## ENDOG – Uncharacterized protein, Gallus gallus

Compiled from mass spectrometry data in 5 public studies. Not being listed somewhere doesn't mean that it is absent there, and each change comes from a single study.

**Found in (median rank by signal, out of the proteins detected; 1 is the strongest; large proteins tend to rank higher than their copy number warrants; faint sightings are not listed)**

liver [rank 720 of 5300 (1 study)]
chondrogenic micromass culture [rank 2200 of 5900 (1 study)]
bursa of Fabricius (Gallus gallus with Reticuloendotheliosis virus) [rank 3500 of 5600 (1 study)]
midbrain [rank 3700 of 5800 (1 study)]
brain [rank 4100 of 6300 (1 study)]

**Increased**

chondrogenic micromass cultures from chicken embryonic limb bud chondroprogenitor cells | day 6 vs day 1 of chondrogenic culture | 1.6× (n=3)

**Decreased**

chondrogenic micromass cultures from chicken embryonic limb bud chondroprogenitor cells | day 15 vs day 1 of chondrogenic culture | 2.7× (n=3)